**ubxn-3 – UBX domain-containing protein 3, Caenorhabditis elegans**

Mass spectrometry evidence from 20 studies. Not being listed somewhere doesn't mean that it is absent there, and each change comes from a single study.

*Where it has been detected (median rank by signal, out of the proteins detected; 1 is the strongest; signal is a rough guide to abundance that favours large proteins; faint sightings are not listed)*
embryo | no. 520 of 1900 (1 study)
whole organism | no. 1400 of 4500 (5 studies, 690 to 2500)
young adult | no. 1700 of 5200 (2 studies, 750 to 2600)
L4 larva | no. 2000 of 6000 (1 study)
whole animal | no. 1900 of 5000 (3 studies, 1700 to 2200)
whole body | no. 2100 of 5100 (6 studies, 760 to 4400)
gravid adult | no. 2200 of 3400 (1 study)
dauer larva | no. 2100 of 3100 (1 study)

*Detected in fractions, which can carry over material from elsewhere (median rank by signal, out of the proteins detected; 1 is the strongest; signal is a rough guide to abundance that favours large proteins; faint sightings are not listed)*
L4 larva, mitochondria | no. 1700 of 5900 (1 study)

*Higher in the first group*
single whole adult Caenorhabditis elegans worms | adult day 10 vs adult day 1 | 1.6× (n=10)
whole Caenorhabditis elegans worms | ufd-3 mutant vs wild type | 1.6× (n=3)
whole adult C. elegans worms | day 15 vs day 1 of adulthood, wild type | 1.9× (n=4)

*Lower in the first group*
whole adult C. elegans worms | daf-2(e1370) vs wild type, both at day 15 of adulthood | 2× (n=4)